== Chlamydomonas reinhardtii CHLRE_06g298350v5 – Uncharacterized protein ==

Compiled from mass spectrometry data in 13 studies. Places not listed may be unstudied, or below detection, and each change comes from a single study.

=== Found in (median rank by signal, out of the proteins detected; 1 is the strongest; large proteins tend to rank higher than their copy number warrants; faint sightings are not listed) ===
  cultured cells; no. 570 of 2600 (11 studies, middle half 500 to 730)

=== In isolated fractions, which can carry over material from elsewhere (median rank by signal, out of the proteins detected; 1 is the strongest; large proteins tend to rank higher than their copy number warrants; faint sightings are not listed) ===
  cultured cells, membranes; no. 180 of 1800 (1 study)
  cultured cells, thylakoids; no. 590 of 2200 (1 study)